Title: CL 66:5

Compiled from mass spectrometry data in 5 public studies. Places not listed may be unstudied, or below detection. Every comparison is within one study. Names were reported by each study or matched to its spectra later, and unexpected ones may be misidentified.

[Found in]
• eggs (Aedes albopictus); 1 study
• Huh7 cells (Homo sapiens); 1 study
• BT-549 cells (Homo sapiens); 1 study
• inguinal adipose tissue (Mus musculus); 1 study
• perigonadal adipose tissue (Mus musculus); 1 study

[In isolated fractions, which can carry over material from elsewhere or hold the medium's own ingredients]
• RAW264.7 cells, mitochondria (Mus musculus); 1 study